**Calcium voltage-gated channel auxiliary subunit alpha2delta 1 (CACNA2D1) in Sus scrofa [A0A287BIN3]**

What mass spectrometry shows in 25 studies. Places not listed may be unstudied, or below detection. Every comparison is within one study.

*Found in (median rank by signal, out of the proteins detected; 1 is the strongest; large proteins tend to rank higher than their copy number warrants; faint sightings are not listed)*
cerebral cortex | no. 290 of 4600 (1 study)
fermented sausage (Sus scrofa with Lactococcus lactis) | no. 190 of 1900 (1 study)
cerebrospinal fluid | no. 130 of 740 (1 study)
blood plasma | no. 190 of 1000 (1 study)
longissimus dorsi muscle | no. 460 of 5100 (1 study)
skeletal muscle | no. 290 of 1900 (2 studies, 270 to 320)
anterior pituitary cells | no. 560 of 6400 (1 study)
caudate nucleus | no. 540 of 5100 (1 study)
artery | no. 350 of 2100 (1 study)
left atrium | no. 640 of 5200 (1 study)
right atrium | no. 640 of 5200 (1 study)
right ventricle | no. 830 of 5000 (1 study)
skeletal muscle | no. 360 of 780 (1 study)
left ventricle | no. 940 of 5000 (1 study)
endometrium | no. 980 of 5100 (1 study)
pituitary gland | no. 1400 of 6400 (1 study)
lung | no. 1300 of 4600 (1 study)
lung | no. 1600 of 6100 (1 study)
glomerulus | no. 900 of 1400 (1 study)
granulosa cells | no. 1600 of 3700 (2 studies, 290 to 2900)
IPEC-J2 cells | no. 1200 of 2000 (1 study)
heart | no. 1300 of 2400 (1 study)
lung lower lobe | no. 1500 of 3200 (1 study)
lung upper lobe | no. 1500 of 2900 (1 study)
IPEC-J2 cells (Sus scrofa with Salmonella enterica) | no. 1300 of 2100 (1 study)
kidney | no. 2100 of 3300 (1 study)
pancreas | no. 3000 of 6500 (2 studies, 2700 to 3300)
liver | no. 3100 of 5600 (1 study)

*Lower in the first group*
blood plasma of female Yorkshire pigs depleted of abundant proteins, 36 h into the experiment; abdominal sepsis with early APRV vs sham laparotomy: 2.3x (n=4)